## Bacteroides thetaiotaomicron BT_0187 (Possible Pirin family protein)

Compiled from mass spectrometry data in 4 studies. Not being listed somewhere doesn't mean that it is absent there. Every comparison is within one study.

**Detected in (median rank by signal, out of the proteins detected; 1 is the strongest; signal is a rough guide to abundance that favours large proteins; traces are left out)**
  cultured cells (Bacteroides thetaiotaomicron with Agathobacter rectalis): #150 of 2000 (1 study)
  cultured cells: #500 of 1900 (4 studies, 230 to 1000)

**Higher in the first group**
  co-culture with Agathobacter rectalis vs mono-culture [Bacteroides thetaiotaomicron grown anaerobically in mGAM medium]: 1.5× (n=4)
  BT1221 (G6PDH) deletion vs wild type [whole cells of Bacteroides thetaiotaomicron VPI-5482]: 5× (n=6)
  rokA (glucokinase) deletion vs wild type [whole cells of Bacteroides thetaiotaomicron VPI-5482]: 3.8× (n=5)
  rokA deletion in ppGpp0 background vs ppGpp0 alone [whole cells of Bacteroides thetaiotaomicron VPI-5482]: 1.5× (n=6)

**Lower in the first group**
  mucin vs glucose as sole carbon source [Bacteroides thetaiotaomicron VPI-5482 cultures in minimal medium]: 1.8× (n=3)
  soy protein vs glucose as sole carbon source [Bacteroides thetaiotaomicron VPI-5482 cultures in minimal medium]: 2.3× (n=3)
  yeast protein vs glucose as sole carbon source [Bacteroides thetaiotaomicron VPI-5482 cultures in minimal medium]: 2.1× (n=3)